Title: Ca11 – Carbonic anhydrase-related protein 11, Mus musculus

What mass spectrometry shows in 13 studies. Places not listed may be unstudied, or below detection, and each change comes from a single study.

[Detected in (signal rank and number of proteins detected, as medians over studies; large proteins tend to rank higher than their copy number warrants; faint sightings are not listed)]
• primary neurons  no. 2100 of 9200 (1 study)
• striatum  no. 3400 of 6100 (2 studies, 2900 to 3900)
• hippocampus  no. 3600 of 6000 (2 studies, 3300 to 3800)
• brain  no. 3800 of 6300 (4 studies, 2500 to 4600)
• hypothalamus  no. 4100 of 7100 (2 studies, 3600 to 4600)
• hippocampal neurons  no. 5600 of 8000 (1 study)

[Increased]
• pexidartinib (PLX3397) microglia depletion vs untreated control [cerebrospinal fluid of 3-month-old C57BL/6J mice]: 3.2-fold (n=9)

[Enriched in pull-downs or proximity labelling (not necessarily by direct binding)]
• light irradiation (100 mA) vs no light [biotin-labeled proteins enriched from mouse cerebellum after in vivo photo-proximity labeling with GRID2 nanobody Nb381-DBF and labeling reagent 3 (Hyd-PEG4-dBt)]: quantified only in light 100 mA (n=2)

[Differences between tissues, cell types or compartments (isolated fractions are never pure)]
• cerebellum vs frontal cortex [Mus musculus]: 1.9-fold lower (n=8)